**Cardiolipins, coenzyme Q and dolichols in human cirrhotic versus normal liver**

Surgical liver biopsies diagnosed as cirrhosis were compared with histologically normal liver. Lipids tied to two cellular compartments were measured by targeted LC-MS/MS: cardiolipins, which mark the inner mitochondrial membrane, and dolichols, which serve in the endoplasmic reticulum as sugar-chain carriers for N-glycosylation. Coenzyme Q, the electron carrier of the respiratory chain, was also measured.

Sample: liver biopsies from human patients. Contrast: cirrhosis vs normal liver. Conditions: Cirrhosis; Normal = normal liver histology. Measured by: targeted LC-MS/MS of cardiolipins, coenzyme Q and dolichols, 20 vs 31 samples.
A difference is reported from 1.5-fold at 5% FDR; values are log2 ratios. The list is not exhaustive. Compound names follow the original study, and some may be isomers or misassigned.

Of 10 compounds compared, none was higher and 7 lower in “Cirrhosis” than in “Normal”.

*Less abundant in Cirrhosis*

| Name | Log2 fold change | Same direction in |
| --- | --- | --- |
| Dolichol-20 | -2.0 | 19/20 |
| Dolichol-19 | -1.5 | 20/20 |
| Dolichol-17 | -1.4 | 20/20 |
| Dolichol-18 | -1.1 | 20/20 |
| CL 74:7 | -1.0 | 19/20 |
| CL 74:8 | -0.8 | 18/20 |
| CL 72:8 | -0.7 | 17/20 |

All four dolichol species and three cardiolipins are lower in cirrhotic liver, with dolichol-20 showing the largest drop. The fall in cardiolipin is consistent with fewer mitochondria or fewer hepatocytes, since fibrous scar replaces parenchyma in cirrhosis. Dolichol content also increases with age, so age differences between patient groups could add to the pattern.